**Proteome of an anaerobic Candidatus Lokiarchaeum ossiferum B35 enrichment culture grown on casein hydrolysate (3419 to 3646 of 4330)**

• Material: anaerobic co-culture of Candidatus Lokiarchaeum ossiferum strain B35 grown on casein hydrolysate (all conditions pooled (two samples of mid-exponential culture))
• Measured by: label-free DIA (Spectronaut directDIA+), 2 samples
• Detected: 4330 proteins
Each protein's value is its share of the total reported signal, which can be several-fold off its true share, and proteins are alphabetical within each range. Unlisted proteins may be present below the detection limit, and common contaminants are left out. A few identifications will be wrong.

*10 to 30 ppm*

| Symbol | Protein name |
| --- | --- |
| BGHNGLKD01357 | NAD(P)H-quinone oxidoreductase subunit I, chloroplastic |
| BGHNGLKD02654 | Flagellum site-determining protein YlxH |
| DGCBBPAI00005 | hypothetical protein |
| DGCBBPAI00262 | hypothetical protein |
| DGCBBPAI00378 | Ribosomal protein S6--L-glutamate ligase |
| DGCBBPAI00903 | DNA-binding transcriptional regulator NtrC |
| DGCBBPAI01188 | hypothetical protein |
| DGCBBPAI01235 | Lipid-A-disaccharide synthase |
| DGCBBPAI01541 | tRNA (cytidine(34)-2'-O)-methyltransferase |
| DGCBBPAI01631 | hypothetical protein |
| DGCBBPAI01685 | HTH-type transcriptional regulator LutR |
| DGCBBPAI01822 | Octanoyltransferase |
| DGCBBPAI01956 | Molybdate-binding protein ModA |
| DGCBBPAI02193 | Oligopeptide transport ATP-binding protein OppD |
| DGCBBPAI02388 | Imidazole glycerol phosphate synthase subunit HisF |
| DGCBBPAI02688 | Anaerobic nitric oxide reductase transcription regulator NorR |
| DGCBBPAI02689 | Sensor histidine kinase RcsC |
| DGCBBPAI02694 | hypothetical protein |
| DGCBBPAI02844 | hypothetical protein |
| DGCBBPAI03103 | hypothetical protein |
| GNAMCCOK00276 | hypothetical protein |
| GNAMCCOK00296 | Potassium-transporting ATPase ATP-binding subunit |
| GNAMCCOK00408 | hypothetical protein |
| GNAMCCOK00449 | hypothetical protein |
| GNAMCCOK00475 | hypothetical protein |
| GNAMCCOK00745 | hypothetical protein |
| GNAMCCOK00772 | hypothetical protein |
| GNAMCCOK00800 | hypothetical protein |
| GNAMCCOK01592 | hypothetical protein |
| GNAMCCOK01672 | hypothetical protein |
| GNAMCCOK01842 | tRNA-5-methyluridine(54) 2-sulfurtransferase |
| GNAMCCOK01994 | O-succinylhomoserine sulfhydrylase |
| GNAMCCOK02137 | hypothetical protein |
| GNAMCCOK02194 | Alanine--tRNA ligase |
| GNAMCCOK02211 | Glucose import ATP-binding protein GlcV |
| GNAMCCOK02418 | hypothetical protein |
| GNAMCCOK02456 | hypothetical protein |
| GNAMCCOK02529 | Adaptive-response sensory-kinase SasA |
| GNAMCCOK02782 | hypothetical protein |
| GNAMCCOK02876 | Tryptophan synthase beta chain 1 |
| GNAMCCOK02887 | Glutamine--fructose-6-phosphate aminotransferase [isomerizing] |
| GNAMCCOK02948 | hypothetical protein |
| GNAMCCOK02975 | 2-methoxy-6-polyprenyl-1,4-benzoquinol methylase, mitochondrial |
| GNAMCCOK03037 | Isopropylmalate/citramalate isomerase large subunit |
| GNAMCCOK03097 | hypothetical protein |
| GNAMCCOK03205 | hypothetical protein |
| GNAMCCOK03295 | Vitamin B12 import ATP-binding protein BtuD |
| GNAMCCOK03334 | hypothetical protein |
| GNAMCCOK03413 | Adaptive-response sensory-kinase SasA |
| GNAMCCOK03552 | hypothetical protein |
| GNAMCCOK03703 | hypothetical protein |
| GNAMCCOK03852 | Sensor histidine kinase RcsC |
| GNAMCCOK03970 | ATP-dependent RNA helicase SrmB |
| GNAMCCOK04170 | V-type ATP synthase subunit C |
| GNAMCCOK04355 | GDP-mannose 4,6-dehydratase |
| GNAMCCOK04385 | hypothetical protein |
| GNAMCCOK04942 | hypothetical protein |
| GNAMCCOK05072 | hypothetical protein |

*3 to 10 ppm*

| Gene | Name |
| --- | --- |
| BGHNGLKD01302 | hypothetical protein |
| BGHNGLKD01332 | Adaptive-response sensory-kinase SasA |
| BGHNGLKD01348 | DNA gyrase subunit A |
| BGHNGLKD02535 | Anaerobic ribonucleoside-triphosphate reductase |
| BGHNGLKD03302 | hypothetical protein |
| BGHNGLKD03416 | Anaerobic nitric oxide reductase transcription regulator NorR |
| DGCBBPAI00054 | hypothetical protein |
| DGCBBPAI00117 | hypothetical protein |
| DGCBBPAI00263 | ATP-dependent Clp protease adapter protein ClpS |
| DGCBBPAI00306 | hypothetical protein |
| DGCBBPAI00308 | hypothetical protein |
| DGCBBPAI00323 | PTS system sorbose-specific EIIB component |
| DGCBBPAI00341 | NADPH-dependent 7-cyano-7-deazaguanine reductase |
| DGCBBPAI00342 | 3-oxoacyl-[acyl-carrier-protein] reductase FabG |
| DGCBBPAI00532 | hypothetical protein |
| DGCBBPAI00541 | Dual-specificity RNA pseudouridine synthase RluA |
| DGCBBPAI00555 | Dual-specificity RNA pseudouridine synthase RluA |
| DGCBBPAI00586 | Nicotinate-nucleotide--dimethylbenzimidazole phosphoribosyltransferase |
| DGCBBPAI00620 | tRNA-5-methyluridine(54) 2-sulfurtransferase |
| DGCBBPAI00760 | Oligopeptide transport ATP-binding protein OppF |
| DGCBBPAI01268 | hypothetical protein |
| DGCBBPAI01292 | hypothetical protein |
| DGCBBPAI01403 | hypothetical protein |
| DGCBBPAI01575 | hypothetical protein |
| DGCBBPAI01588 | Peptidoglycan D,D-transpeptidase FtsI |
| DGCBBPAI01709 | Adaptive-response sensory-kinase SasA |
| DGCBBPAI01800 | Hydroxymethylpyrimidine/phosphomethylpyrimidine kinase |
| DGCBBPAI01829 | hypothetical protein |
| DGCBBPAI01949 | High-affinity branched-chain amino acid transport ATP-binding protein LivF |
| DGCBBPAI01960 | hypothetical protein |
| DGCBBPAI01985 | L-Ala-D/L-Glu epimerase |
| DGCBBPAI01989 | hypothetical protein |
| DGCBBPAI01998 | Sensor histidine kinase RcsC |
| DGCBBPAI02039 | Lipoprotein-releasing system transmembrane protein LolC |
| DGCBBPAI02055 | Lipopolysaccharide export system ATP-binding protein LptB |
| DGCBBPAI02109 | hypothetical protein |
| DGCBBPAI02113 | Cobyric acid synthase |
| DGCBBPAI02163 | Choline trimethylamine-lyase activating enzyme |
| DGCBBPAI02311 | Adaptive-response sensory-kinase SasA |
| DGCBBPAI02465 | Regulatory protein AtoC |
| DGCBBPAI02521 | hypothetical protein |
| DGCBBPAI02570 | hypothetical protein |
| DGCBBPAI02602 | Heme exporter protein C |
| DGCBBPAI02658 | ATP-dependent RecD-like DNA helicase |
| DGCBBPAI02659 | Regulator of RpoS |
| DGCBBPAI02876 | hypothetical protein |
| DGCBBPAI02904 | hypothetical protein |
| DGCBBPAI02977 | Fumarate reductase iron-sulfur subunit |
| DGCBBPAI03020 | ATP-dependent DNA helicase PcrA |
| DGCBBPAI03083 | HTH-type transcriptional activator CmpR |
| DGCBBPAI03091 | DNA polymerase III PolC-type |
| DGCBBPAI03123 | Ribosomal RNA large subunit methyltransferase H |
| DGCBBPAI03168 | ATP-dependent RNA helicase RhlE |
| DGCBBPAI03250 | hypothetical protein |
| DGCBBPAI03313 | L-cystine transport system permease protein YecS |
| DGCBBPAI03317 | Alkaline phosphatase synthesis sensor protein PhoR |
| DGCBBPAI03357 | IS66 family transposase ISDpr4 |
| GNAMCCOK00035 | hypothetical protein |
| GNAMCCOK00098 | hypothetical protein |
| GNAMCCOK00235 | hypothetical protein |
| GNAMCCOK00468 | Adaptive-response sensory-kinase SasA |
| GNAMCCOK00478 | hypothetical protein |
| GNAMCCOK00565 | hypothetical protein |
| GNAMCCOK00596 | hypothetical protein |
| GNAMCCOK00892 | hypothetical protein |
| GNAMCCOK00943 | L-rhamnose 1-dehydrogenase (NADP(+)) |
| GNAMCCOK00981 | hypothetical protein |
| GNAMCCOK00989 | Protein-glutamate methylesterase/protein-glutamine glutaminase |
| GNAMCCOK00997 | DEAD-box ATP-dependent RNA helicase CshB |
| GNAMCCOK01069 | hypothetical protein |
| GNAMCCOK01079 | hypothetical protein |
| GNAMCCOK01084 | 3-phenylpropionate-dihydrodiol/cinnamic acid-dihydrodiol dehydrogenase |
| GNAMCCOK01117 | hypothetical protein |
| GNAMCCOK01198 | hypothetical protein |
| GNAMCCOK01212 | putative ABC transporter ATP-binding protein |
| GNAMCCOK01214 | hypothetical protein |
| GNAMCCOK01215 | hypothetical protein |
| GNAMCCOK01286 | hypothetical protein |
| GNAMCCOK01294 | hypothetical protein |
| GNAMCCOK01301 | hypothetical protein |
| GNAMCCOK01345 | hypothetical protein |
| GNAMCCOK01382 | Mannosyl-3-phosphoglycerate phosphatase |
| GNAMCCOK01384 | hypothetical protein |
| GNAMCCOK01444 | hypothetical protein |
| GNAMCCOK01505 | hypothetical protein |
| GNAMCCOK01534 | N-acetyldiaminopimelate deacetylase |
| GNAMCCOK01594 | Adaptive-response sensory-kinase SasA |
| GNAMCCOK01603 | hypothetical protein |
| GNAMCCOK01665 | hypothetical protein |
| GNAMCCOK01729 | hypothetical protein |
| GNAMCCOK01756 | hypothetical protein |
| GNAMCCOK01838 | hypothetical protein |
| GNAMCCOK01847 | hypothetical protein |
| GNAMCCOK01930 | hypothetical protein |
| GNAMCCOK01973 | hypothetical protein |
| GNAMCCOK01991 | hypothetical protein |
| GNAMCCOK02023 | hypothetical protein |
| GNAMCCOK02044 | hypothetical protein |
| GNAMCCOK02092 | hypothetical protein |
| GNAMCCOK02121 | hypothetical protein |
| GNAMCCOK02125 | 3-dehydroquinate synthase |
| GNAMCCOK02346 | HTH-type sugar sensing transcriptional regulator TrmBL1 |
| GNAMCCOK02362 | hypothetical protein |
| GNAMCCOK02459 | Sensor histidine kinase RcsC |
| GNAMCCOK02507 | hypothetical protein |
| GNAMCCOK02530 | hypothetical protein |
| GNAMCCOK02566 | Protein archease |
| GNAMCCOK02591 | hypothetical protein |
| GNAMCCOK02654 | hypothetical protein |
| GNAMCCOK02888 | 4-hydroxybutyrate--CoA ligase 2 |
| GNAMCCOK02940 | hypothetical protein |
| GNAMCCOK03028 | hypothetical protein |
| GNAMCCOK03035 | Ketol-acid reductoisomerase (NAD(+)) |
| GNAMCCOK03071 | Sensor histidine kinase RcsC |
| GNAMCCOK03128 | hypothetical protein |
| GNAMCCOK03174 | hypothetical protein |
| GNAMCCOK03315 | hypothetical protein |
| GNAMCCOK03369 | hypothetical protein |
| GNAMCCOK03377 | hypothetical protein |
| GNAMCCOK03394 | hypothetical protein |
| GNAMCCOK03414 | hypothetical protein |
| GNAMCCOK03444 | Damage-control phosphatase |
| GNAMCCOK03485 | hypothetical protein |
| GNAMCCOK03509 | hypothetical protein |
| GNAMCCOK03535 | hypothetical protein |
| GNAMCCOK03597 | 30S ribosomal protein S19 |
| GNAMCCOK03608 | hypothetical protein |
| GNAMCCOK03625 | Tritrans,polycis-undecaprenyl-diphosphate synthase (GGDP specific) |
| GNAMCCOK03634 | 2-succinyl-6-hydroxy-2,4-cyclohexadiene-1-carboxylate synthase |
| GNAMCCOK03639 | hypothetical protein |
| GNAMCCOK03705 | hypothetical protein |
| GNAMCCOK03714 | hypothetical protein |
| GNAMCCOK03735 | hypothetical protein |
| GNAMCCOK03739 | hypothetical protein |
| GNAMCCOK03743 | hypothetical protein |
| GNAMCCOK03749 | hypothetical protein |
| GNAMCCOK03781 | Kynurenine formamidase |
| GNAMCCOK03807 | hypothetical protein |
| GNAMCCOK03827 | hypothetical protein |
| GNAMCCOK03932 | hypothetical protein |
| GNAMCCOK03983 | hypothetical protein |
| GNAMCCOK04184 |  |
| GNAMCCOK04192 | hypothetical protein |
| GNAMCCOK04217 | NAD(P)H-hydrate epimerase |
| GNAMCCOK04230 | hypothetical protein |
| GNAMCCOK04241 | 2,3-bisphosphoglycerate-dependent phosphoglycerate mutase |
| GNAMCCOK04286 | hypothetical protein |
| GNAMCCOK04330 | D-inositol-3-phosphate glycosyltransferase |
| GNAMCCOK04347 | hypothetical protein |
| GNAMCCOK04376 | hypothetical protein |
| GNAMCCOK04419 | hypothetical protein |
| GNAMCCOK04435 | D-aminoacyl-tRNA deacylase |
| GNAMCCOK04504 | hypothetical protein |
| GNAMCCOK04533 | Photosystem I assembly protein Ycf3 |
| GNAMCCOK04542 | hypothetical protein |
| GNAMCCOK04618 | hypothetical protein |
| GNAMCCOK04644 | hypothetical protein |
| GNAMCCOK04669 | hypothetical protein |
| GNAMCCOK04683 | hypothetical protein |
| GNAMCCOK04746 | hypothetical protein |
| GNAMCCOK04761 | Xaa-Pro dipeptidase |
| GNAMCCOK04808 | hypothetical protein |
| GNAMCCOK04824 | hypothetical protein |
| GNAMCCOK04888 | hypothetical protein |
| GNAMCCOK04907 | 2,3-bisphosphoglycerate-dependent phosphoglycerate mutase |
| GNAMCCOK04950 | hypothetical protein |
| GNAMCCOK04985 | Formate dehydrogenase, mitochondrial |
| GNAMCCOK04986 | Vitamin B12 import ATP-binding protein BtuD |
| GNAMCCOK05100 | HTH-type transcriptional regulator MntR |
| GNAMCCOK05152 | NAD-dependent alcohol dehydrogenase |